## Glutathione reductase (GLR1), Saccharomyces cerevisiae

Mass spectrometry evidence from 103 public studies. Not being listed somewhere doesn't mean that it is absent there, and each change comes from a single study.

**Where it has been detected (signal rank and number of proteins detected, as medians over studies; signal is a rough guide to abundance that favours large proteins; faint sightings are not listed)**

- cultured cells	no. 450 of 2900 (90 studies, middle half 360 to 590)
- meiotic cells	no. 560 of 2600 (1 study)
- colonies	no. 670 of 2500 (1 study)

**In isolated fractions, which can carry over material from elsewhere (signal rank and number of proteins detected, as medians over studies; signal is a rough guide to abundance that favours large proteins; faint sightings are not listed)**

- cultured cells, crude membranes	no. 98 of 3500 (1 study)
- cultured cells, 78,000 g pellet	no. 280 of 2800 (1 study)
- cultured cells, vacuoles	no. 270 of 1600 (2 studies, 230 to 320)
- cultured cells, mitochondria	no. 410 of 2700 (6 studies, 210 to 700)
- cultured cells, nucleus	no. 520 of 3400 (1 study)
- cultured cells, soluble fraction	no. 490 of 2700 (3 studies, 190 to 540)
- cultured cells, 24,000 g pellet	no. 560 of 3400 (1 study)
- cultured cells, 3,000 g pellet	no. 680 of 3900 (1 study)
- cultured cells, 1,000 g pellet	no. 740 of 3900 (1 study)
- cultured cells, insoluble fraction	no. 670 of 3000 (2 studies, 600 to 730)
- cultured cells, cytosol	no. 630 of 2600 (1 study)
- cultured cells, 12,000 g pellet	no. 850 of 3600 (1 study)
- cultured cells, 6,000 g pellet	no. 950 of 4000 (1 study)

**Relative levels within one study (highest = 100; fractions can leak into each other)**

- fractions of cultured cells: crude membranes 100, whole 56, ER membranes, Rtn1 immunoisolation 24, carbonate-washed membranes 9
- fractions of cultured cells: 78,000 g pellet 100, 3,000 g pellet 63, 1,000 g pellet 51, 24,000 g pellet 46, down to 12,000 g pellet 32

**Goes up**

- nitrogen limitation (C/N 50) vs carbon limitation [Saccharomyces cerevisiae chemostat cultures at dilution rate 0.2 per hour]: 1.7-fold (n=2)
- nitrogen limitation (C/N 115) vs carbon limitation [Saccharomyces cerevisiae chemostat cultures at dilution rate 0.2 per hour]: 2.4-fold (n=2)
- 37 °C for 60 min vs 25 °C, Hsf1-depleted Msn2/4-deleted cells [Saccharomyces cerevisiae cells]: 1.5-fold (n=3)
- Hsf1 depletion with Msn2/Msn4 deletion vs wild type, at 37 °C for 60 min [Saccharomyces cerevisiae cells]: 1.5-fold (n=3)
- 42 °C for 30 min vs 25 °C, control strain [Saccharomyces cerevisiae anchor-away strain cells]: 1.9-fold (n=3)
- 42 °C for 30 min vs 25 °C, Hsf1-depleted Msn2/4-deleted cells [Saccharomyces cerevisiae anchor-away strain cells]: 2.3-fold (n=3)
- desiccated and rehydrated soluble fraction vs total lysate [clarified lysate of Saccharomyces cerevisiae BY4742 cells from log-phase culture]: 1.7-fold (n=3)
- ethanol vs glucose as carbon source, wild type [Saccharomyces cerevisiae cells]: 1.5-fold (n=4)
- prior heat shock vs no heat shock, 1 h glucose starvation [haploid Saccharomyces cerevisiae cells grown in SCD medium]: 1.9-fold (n=4)
- prior heat shock vs no heat shock, 20 h glucose starvation [haploid Saccharomyces cerevisiae cells grown in SCD medium]: 1.8-fold (n=4)

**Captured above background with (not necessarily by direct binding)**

- Hsp78-GFP pull-down vs control pull-down, both in rho0 cells [anti-GFP pull-downs from Saccharomyces cerevisiae rho0 cells lacking mitochondrial DNA grown in galactose medium]: quantified only in rho0 Hsp78-GFP (n=4)

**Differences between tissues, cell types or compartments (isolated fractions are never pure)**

- pellet vs supernatant fraction, unstressed [high-speed sedimentation fractions of cross-linked lysate of Saccharomyces cerevisiae cells expressing Myc-tagged Tpk3]: 5-fold lower (n=3)
- Elo3-isolated ER membranes vs whole cell lysate [Saccharomyces cerevisiae cells expressing Elo3 bait grown in SCD complete medium]: 3.2-fold lower (n=3)
- Rtn1-isolated ER membranes vs whole cell lysate [Saccharomyces cerevisiae cells expressing Rtn1 bait grown in SCD complete medium]: 3.4-fold lower (n=3)